TUBB8B Tubulin beta 8B in Homo sapiens [A6NNZ2]

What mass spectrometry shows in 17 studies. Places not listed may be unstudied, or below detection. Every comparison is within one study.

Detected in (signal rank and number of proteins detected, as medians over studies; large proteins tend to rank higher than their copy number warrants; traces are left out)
• C-33 A cells — no. 100 of 1400 (1 study)
• SiHa cells — no. 120 of 1400 (1 study)
• chorionic villi — no. 500 of 1500 (1 study)
• MO3.13 cells — no. 690 of 1700 (3 studies, 510 to 870)
• oral squamous cell carcinoma — no. 1200 of 4600 (1 study)
• thyroid — no. 870 of 1900 (1 study)
• B-ALL cells — no. 990 of 1800 (1 study)
• cortical plate — no. 1700 of 2600 (1 study)
• brain — no. 1800 of 2500 (2 studies, 250 to 3300)
• MDA-MB-468 cells — no. 6700 of 11000 (1 study)

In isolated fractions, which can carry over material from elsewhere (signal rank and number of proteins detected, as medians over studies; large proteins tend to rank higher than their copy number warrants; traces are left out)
• Jurkat cells, extracellular vesicles — no. 83 of 1600 (1 study)
• H69AR cells, membranes — no. 120 of 830 (1 study)
• MRC-5 cells, membranes — no. 180 of 870 (1 study)

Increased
• single human PC3 prostate cancer cells; cisplatin-induced drug-resistant cells vs parental: 3.1× (n=72)
• urothelial bladder cancer tissue from patients; stage T2-T3 grade 3 vs stage Ta grade 1 tumours: 6.8× (n=6)

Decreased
• cultured human cells; FBL knockdown vs scrambled control, 96 h: 1.4× (n=3)